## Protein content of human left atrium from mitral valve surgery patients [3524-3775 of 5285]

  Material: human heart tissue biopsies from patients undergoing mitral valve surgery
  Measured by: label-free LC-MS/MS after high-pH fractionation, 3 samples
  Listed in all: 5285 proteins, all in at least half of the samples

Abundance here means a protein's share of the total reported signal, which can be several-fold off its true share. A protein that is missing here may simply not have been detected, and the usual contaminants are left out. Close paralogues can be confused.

Huntingtin-interacting protein K (HYPK): 5.7 ppm; Glycerol-3-phosphate acyltransferase 3 (GPAT3): 5.7 ppm; NBAS subunit of NRZ tethering complex (NBAS): 5.7 ppm; Putative phospholipase B-like 2 (PLBD2): 5.7 ppm; Calcium-binding and coiled-coil domain-containing protein 2 (CALCOCO2): 5.7 ppm; Vacuolar protein sorting-associated protein 37C (VPS37C): 5.7 ppm; Serine/arginine-rich splicing factor 9 (SRSF9): 5.7 ppm; BUB3-interacting and GLEBS motif-containing protein ZNF207 (ZNF207): 5.6 ppm; HLA class II histocompatibility antigen, DP beta 1 chain (HLA-DPB1): 5.6 ppm; Protein phosphatase Slingshot homolog 3 (SSH3): 5.6 ppm; Tubulin-specific chaperone C (TBCC): 5.6 ppm; Thioredoxin domain-containing protein 9 (TXNDC9): 5.6 ppm; NudC domain-containing protein 2 (NUDCD2): 5.6 ppm; Jupiter microtubule associated homolog 2 (JPT2): 5.6 ppm; Microsomal glutathione S-transferase 1 (MGST1): 5.6 ppm; Echinoderm microtubule-associated protein-like 4 (EML4): 5.6 ppm; Phosphatidylserine decarboxylase proenzyme, mitochondrial (PISD): 5.6 ppm; Dedicator of cytokinesis protein 7 (DOCK7): 5.6 ppm; GRAM domain-containing protein 4 (GRAMD4): 5.6 ppm; Serine/threonine-protein kinase TAO1 (TAOK1): 5.5 ppm; Adenylyltransferase and sulfurtransferase MOCS3 (MOCS3): 5.5 ppm; Deoxyribose-phosphate aldolase (DERA): 5.5 ppm; Thioredoxin-interacting protein (TXNIP): 5.5 ppm; 72 kDa type IV collagenase (MMP2): 5.5 ppm; Leucine-rich repeat protein SHOC-2 (SHOC2): 5.5 ppm.
SWI/SNF-related matrix-associated actin-dependent regulator of chromatin subfamily E member 1 (SMARCE1): 5.5 ppm; protein tyrosine phosphatase type IVA, member 2 (PTP4A2): 5.5 ppm; Ras-related protein Rab-22A (RAB22A): 5.5 ppm; Golgi SNAP receptor complex member 1 (GOSR1): 5.5 ppm; Rho guanine nucleotide exchange factor 2 (ARHGEF2): 5.5 ppm; Serine/arginine-rich splicing factor 6 (SRSF6): 5.5 ppm; Trafficking protein particle complex subunit 12 (TRAPPC12): 5.5 ppm; Ribosomal protein eL42-like (RPL36AL): 5.5 ppm; Small nuclear ribonucleoprotein F (SNRPF): 5.5 ppm; Oxysterol-binding protein-related protein 9 (OSBPL9): 5.5 ppm; Stabilin-1 (STAB1): 5.5 ppm; G-protein signaling modulator 1 (GPSM1): 5.5 ppm; Peptidyl-prolyl cis-trans isomerase FKBP10 (FKBP10): 5.5 ppm; Pleiotrophin (PTN): 5.5 ppm; Procollagen-lysine,2-oxoglutarate 5-dioxygenase 1 (PLOD1): 5.5 ppm; E3 ubiquitin-protein ligase RNF181 (RNF181): 5.5 ppm; Heat shock 70 kDa protein 13 (HSPA13): 5.5 ppm; Syncoilin (SYNC): 5.5 ppm; Ubiquitin-conjugating enzyme E2 R2 (UBE2R2): 5.5 ppm; Transmembrane protein 70, mitochondrial (TMEM70): 5.5 ppm; Peptide chain release factor 1-like, mitochondrial (MTRF1L): 5.4 ppm; polymerase (RNA) II (DNA directed) polypeptide A, 220kDa (POLR2A): 5.4 ppm; Small nuclear ribonucleoprotein E (SNRPE): 5.4 ppm; WD repeat domain phosphoinositide-interacting protein 1 (WIPI1): 5.4 ppm; TBC1 domain family, member 24 (TBC1D24): 5.4 ppm.
Dedicator of cytokinesis protein 9 (DOCK9): 5.4 ppm; Nuclear factor 1 X-type (NFIX): 5.4 ppm; Integrin beta-2 (ITGB2): 5.4 ppm; CUGBP Elav-like family member 1 (CELF1): 5.4 ppm; Serine/threonine-protein phosphatase 6 regulatory subunit 2 (PPP6R2): 5.4 ppm; Selenoprotein F (SELENOF): 5.4 ppm; ATP-dependent RNA helicase DHX29 (DHX29): 5.4 ppm; Regulatory-associated protein of mTOR (RPTOR): 5.3 ppm; Vacuolar protein sorting-associated protein 18 homolog (VPS18): 5.3 ppm; Amino acid transporter heavy chain SLC3A2 (SLC3A2): 5.3 ppm; Transmembrane protein 11, mitochondrial (TMEM11): 5.3 ppm; Probable arginine--tRNA ligase, mitochondrial (RARS2): 5.3 ppm; Large ribosomal subunit protein mL55 (MRPL55): 5.3 ppm; myotilin (MYOT): 5.3 ppm; SPRY domain-containing protein 7 (SPRYD7): 5.3 ppm; E3 ubiquitin-protein ligase TRIM32 (TRIM32): 5.3 ppm; Sterol 26-hydroxylase, mitochondrial (CYP27A1): 5.3 ppm; Methylthioribulose-1-phosphate dehydratase (APIP): 5.3 ppm; Distal membrane-arm assembly complex protein 2 (DMAC2): 5.3 ppm; mRNA cap guanine-N(7) methyltransferase (RNMT): 5.3 ppm; Plexin domain-containing protein 2 (PLXDC2): 5.3 ppm; Ubiquitin-protein ligase E3C (UBE3C): 5.3 ppm; 5'-3' exonuclease PLD3 (PLD3): 5.3 ppm; SUN domain-containing protein 1 (SUN1): 5.3 ppm; cAMP-dependent protein kinase type I-beta regulatory subunit (PRKAR1B): 5.3 ppm.
Nucleoporin p54 (NUP54): 5.3 ppm; Ras-related protein Rab-31 (RAB31): 5.3 ppm; von Willebrand factor A domain-containing protein 1 (VWA1): 5.3 ppm; Tumor protein p53-inducible protein 11 (TP53I11): 5.3 ppm; Elongator complex protein 2 (ELP2): 5.3 ppm; Natriuretic peptides B (NPPB): 5.3 ppm; Death-associated protein 1 (DAP): 5.2 ppm; PCI domain-containing protein 2 (PCID2): 5.2 ppm; Myomegalin (PDE4DIP): 5.2 ppm; cAMP-dependent protein kinase inhibitor alpha (PKIA): 5.2 ppm; ADP-ribosylation factor-like protein 2 (ARL2): 5.2 ppm; Zinc finger Ran-binding domain-containing protein 2 (ZRANB2): 5.2 ppm; Tetratricopeptide repeat protein 7B (TTC7B): 5.2 ppm; Cyclin-dependent kinase 11A (CDK11A/CDK11B): 5.2 ppm; Cytoplasmic protein NCK2 (NCK2): 5.2 ppm; Glycerophosphodiester phosphodiesterase 1 (GDE1): 5.2 ppm; Vitrin (VIT): 5.2 ppm; Trafficking kinesin-binding protein 2 (TRAK2): 5.2 ppm; D-aminoacyl-tRNA deacylase 1 (DTD1): 5.2 ppm; Interferon-induced GTP-binding protein Mx1 (MX1): 5.2 ppm; 1-phosphatidylinositol 4,5-bisphosphate phosphodiesterase delta-3 (PLCD3): 5.2 ppm; 5-formyltetrahydrofolate cyclo-ligase (MTHFS): 5.1 ppm; Kinesin-like protein KIF13B (KIF13B): 5.1 ppm; Pyridoxal-dependent decarboxylase domain-containing protein 1 (PDXDC1): 5.1 ppm; TP53-binding protein 1 (TP53BP1): 5.1 ppm.
Calcium-independent phospholipase A2-gamma (PNPLA8): 5.1 ppm; Rho guanine nucleotide exchange factor 1 (ARHGEF1): 5.1 ppm; 5'-3' exoribonuclease 2 (XRN2): 5.1 ppm; Pyridine nucleotide-disulfide oxidoreductase domain-containing protein 2 (PYROXD2): 5.1 ppm; Nuclear pore complex protein Nup155 (NUP155): 5.1 ppm; RNA-binding protein 39 (RBM39): 5.1 ppm; RNA binding protein fox-1 homolog 1 (RBFOX1/RBFOX3): 5.1 ppm; Acyl-coenzyme A thioesterase MBLAC2 (MBLAC2): 5.1 ppm; Platelet basic protein (PPBP): 5.1 ppm; Vesicle transport protein USE1 (USE1): 5.1 ppm; ELMO domain-containing protein 2 (ELMOD2): 5.1 ppm; Transmembrane emp24 domain-containing protein 2 (TMED2): 5.1 ppm; Coagulation factor XI (F11): 5.1 ppm; Dihydropyrimidinase-related protein 1 (CRMP1): 5.1 ppm; NACHT, LRR and PYD domains-containing protein 12 (NLRP12): 5 ppm; Mitogen-activated protein kinase kinase kinase kinase 4 (MAP4K4): 5 ppm; Adhesion G protein-coupled receptor E5 (ADGRE5): 5 ppm; Peroxisomal 2,4-dienoyl-CoA reductase [(3E)-enoyl-CoA-producing] (DECR2): 5 ppm; FUN14 domain-containing protein 1 (FUNDC1): 5 ppm; Dynactin subunit 5 (DCTN5): 5 ppm; Intraflagellar transport protein 27 homolog (IFT27): 5 ppm; TRAF-type zinc finger domain-containing protein 1 (TRAFD1): 5 ppm; E3 ubiquitin-protein ligase TRIM63 (TRIM63): 5 ppm; Protein Smaug homolog 1 (SAMD4A): 5 ppm; Leucine zipper transcription factor-like protein 1 (LZTFL1): 5 ppm.
Queuine tRNA-ribosyltransferase catalytic subunit 1 (QTRT1): 5 ppm; Signal transducer and activator of transcription 5B (STAT5B): 5 ppm; Myelin basic protein (MBP): 5 ppm; U2 small nuclear ribonucleoprotein B'' (SNRPB2): 5 ppm; Double-stranded RNA-binding protein Staufen homolog 2 (STAU2): 5 ppm; CUE domain-containing protein 1 (CUEDC1): 5 ppm; Elongation factor-like GTPase 1 (EFL1): 5 ppm; Tyrosine 3-monooxygenase (TH): 5 ppm; Gamma-aminobutyric acid receptor-associated protein-like 1 (GABARAPL1): 4.9 ppm; Guanylate-binding protein 2 (GBP2): 4.9 ppm; Hsp90 co-chaperone Cdc37-like 1 (CDC37L1): 4.9 ppm; Insulin-like growth factor-binding protein 6 (IGFBP6): 4.9 ppm; N-alpha-acetyltransferase 35, NatC auxiliary subunit (NAA35): 4.9 ppm; COMM domain-containing protein 10 (COMMD10): 4.9 ppm; Lymphatic vessel endothelial hyaluronic acid receptor 1 (LYVE1): 4.9 ppm; Signal peptidase complex subunit 3 (SPCS3): 4.9 ppm; Apoptosis regulator BAX (BAX): 4.9 ppm; cullin 7 (CUL7): 4.9 ppm; Treacle protein (TCOF1): 4.9 ppm; U4/U6 small nuclear ribonucleoprotein Prp31 (PRPF31): 4.9 ppm; WD repeat domain 26 (WDR26): 4.9 ppm; Conserved oligomeric Golgi complex subunit 5 (COG5): 4.9 ppm; Conserved oligomeric Golgi complex subunit 2 (COG2): 4.9 ppm; Mitochondrial import inner membrane translocase subunit Tim23 (TIMM23): 4.9 ppm; Autophagy protein 5 (ATG5): 4.8 ppm.
N-alpha-acetyltransferase 25, NatB auxiliary subunit (NAA25): 4.8 ppm; Deoxyhypusine hydroxylase (DOHH): 4.8 ppm; ADAMTS-like protein 2 (ADAMTSL2): 4.8 ppm; Translation initiation factor eIF2B subunit beta (EIF2B2): 4.8 ppm; U5 small nuclear ribonucleoprotein 40 kDa protein (SNRNP40): 4.8 ppm; Upstream-binding protein 1 (UBP1): 4.8 ppm; Aspartoacylase (ASPA): 4.8 ppm; Guanine nucleotide-binding protein G(i) subunit alpha-1 (GNAI1): 4.8 ppm; Zinc finger ZZ-type and EF-hand domain-containing protein 1 (ZZEF1): 4.8 ppm; Carboxypeptidase N subunit 2 (CPN2): 4.8 ppm; Ras-associated and pleckstrin homology domains-containing protein 1 (RAPH1): 4.8 ppm; Nucleotide exchange factor SIL1 (SIL1): 4.8 ppm; Ceramide synthase 6 (CERS6): 4.8 ppm; Protein cereblon (CRBN): 4.8 ppm; Signal transducing adapter molecule 2 (STAM2): 4.8 ppm; THO complex subunit 5 (THOC5): 4.8 ppm; Deubiquitinating protein VCPIP1 (VCPIP1): 4.7 ppm; calcyphosine (CAPS): 4.7 ppm; Bombesin receptor-activated protein C6orf89 (C6orf89): 4.7 ppm; GTP-binding protein 10 (GTPBP10): 4.7 ppm; Nuclear pore complex protein Nup153 (NUP153): 4.7 ppm; Anthrax toxin receptor 1 (ANTXR1): 4.7 ppm; RNA-binding protein 25 (RBM25): 4.7 ppm; Atrial natriuretic peptide-converting enzyme (CORIN): 4.7 ppm; ATP-binding cassette sub-family D member 2 (ABCD2): 4.7 ppm.
Cleavage and polyadenylation specificity factor subunit 7 (CPSF7): 4.7 ppm; Small EDRK-rich factor 2 (SERF2): 4.7 ppm; Protein canopy homolog 4 (CNPY4): 4.7 ppm; E3 ubiquitin-protein ligase TRIM21 (TRIM21): 4.7 ppm; Core histone macro-H2A.2 (MACROH2A2): 4.7 ppm; Pleckstrin homology domain-containing family A member 2 (PLEKHA2): 4.7 ppm; Protein CREG1 (CREG1): 4.7 ppm; eukaryotic translation initiation factor 2B, subunit 5 epsilon, 82kDa (EIF2B5): 4.6 ppm; SH3 domain-binding glutamic acid-rich-like protein 2 (SH3BGRL2): 4.6 ppm; Ferredoxin-2, mitochondrial (FDX2): 4.6 ppm; Dolichyl-diphosphooligosaccharide--protein glycosyltransferase subunit MAGT1 (MAGT1): 4.6 ppm; Small G protein signaling modulator 1 (SGSM1): 4.6 ppm; Integrin-linked kinase-associated serine/threonine phosphatase 2C (ILKAP): 4.6 ppm; Mitochondrial glutamate carrier 1 (SLC25A22): 4.6 ppm; OTU domain containing 6B (OTUD6B): 4.6 ppm; Beta-galactosidase (GLB1): 4.6 ppm; RNA binding motif protein, X-linked-like-1 (RBMXL1): 4.6 ppm; Inactive C-alpha-formylglycine-generating enzyme 2 (SUMF2): 4.6 ppm; NF-kappa-B essential modulator (IKBKG): 4.6 ppm; Ubiquilin-4 (UBQLN4): 4.6 ppm; CDK5 regulatory subunit-associated protein 2 (CDK5RAP2): 4.6 ppm; Serine racemase (SRR): 4.6 ppm; Reticulocalbin-2 (RCN2): 4.6 ppm; Protein XRP2 (RP2): 4.6 ppm; Grancalcin (GCA): 4.6 ppm.
Vitamin K-dependent gamma-carboxylase (GGCX): 4.6 ppm; Vacuolar protein sorting-associated protein 37B (VPS37B): 4.6 ppm; Serine/threonine-protein kinase 3 (STK3): 4.5 ppm; high mobility group nucleosomal binding domain 3 (HMGN3): 4.5 ppm; Trafficking protein particle complex subunit 5 (TRAPPC5): 4.5 ppm; Tether containing UBX domain for GLUT4 (ASPSCR1): 4.5 ppm; Zinc finger CCCH domain-containing protein 14 (ZC3H14): 4.5 ppm; Nicastrin (NCSTN): 4.5 ppm; BCL2/adenovirus E1B 19 kDa protein-interacting protein 3 (BNIP3): 4.5 ppm; Proline-rich AKT1 substrate 1 (AKT1S1): 4.5 ppm; Ubiquitin carboxyl-terminal hydrolase 13 (USP13): 4.5 ppm; Dimethyladenosine transferase 1, mitochondrial (TFB1M): 4.5 ppm; Striatin-4 (STRN4): 4.5 ppm; Protein RCC2 (RCC2): 4.5 ppm; Four and a half LIM domains protein 3 (FHL3): 4.5 ppm; Intraflagellar transport protein 25 homolog (IFT25): 4.5 ppm; Multidrug resistance-associated protein 1 (ABCC1): 4.5 ppm; Alpha-ketoglutarate-dependent dioxygenase alkB homolog 7, mitochondrial (ALKBH7): 4.5 ppm; Paired amphipathic helix protein Sin3a (SIN3A): 4.5 ppm; Beta-glucuronidase (GUSB): 4.5 ppm; collagen, type IV, alpha 3 (Goodpasture antigen) binding protein (COL4A3BP): 4.5 ppm; sodium channel, voltage-gated, type VII, alpha subunit (SCN7A): 4.5 ppm; Serine/threonine-protein phosphatase PP1-gamma catalytic subunit (PPP1CC): 4.5 ppm; Pro-neuropeptide Y (NPY): 4.5 ppm; Nuclear pore glycoprotein p62 (NUP62): 4.5 ppm.
FERM domain-containing protein 8 (FRMD8): 4.5 ppm; Phosducin-like protein 3 (PDCL3): 4.4 ppm; Cdc42 effector protein 4 (CDC42EP4): 4.4 ppm; Cartilage acidic protein 1 (CRTAC1): 4.4 ppm; Conserved oligomeric Golgi complex subunit 3 (COG3): 4.4 ppm; Steroid receptor RNA activator 1 (SRA1): 4.4 ppm; Polypeptide N-acetylgalactosaminyltransferase 16 (GALNT16): 4.4 ppm; Ubiquitin-conjugating enzyme E2 variant 3 (UEVLD): 4.4 ppm; DDB1- and CUL4-associated factor 11 (DCAF11): 4.4 ppm; Syntaxin-18 (STX18): 4.4 ppm; Translocation protein SEC63 homolog (SEC63): 4.4 ppm; GTPase IMAP family member 1 (GIMAP1): 4.4 ppm; EKC/KEOPS complex subunit TPRKB (TPRKB): 4.4 ppm; Periplakin (PPL): 4.4 ppm; Ras-related C3 botulinum toxin substrate 2 (RAC2): 4.4 ppm; SH3 domain containing 19 (SH3D19): 4.4 ppm; Triple functional domain protein (TRIO): 4.4 ppm; Coxsackievirus and adenovirus receptor (CXADR): 4.4 ppm; Large ribosomal subunit protein bL35m (MRPL35): 4.4 ppm; lipoprotein lipase (LPL): 4.4 ppm; Autophagy-related protein 16-1 (ATG16L1): 4.4 ppm; Probable cytosolic iron-sulfur protein assembly protein CIAO1 (CIAO1): 4.4 ppm; L-fucose kinase (FCSK): 4.4 ppm; RNA-binding protein 8A (RBM8A): 4.4 ppm; Small membrane A-kinase anchor protein (C2orf88): 4.4 ppm.
Leiomodin-3 (LMOD3): 4.4 ppm; PDZ domain-containing protein GIPC1 (GIPC1): 4.4 ppm.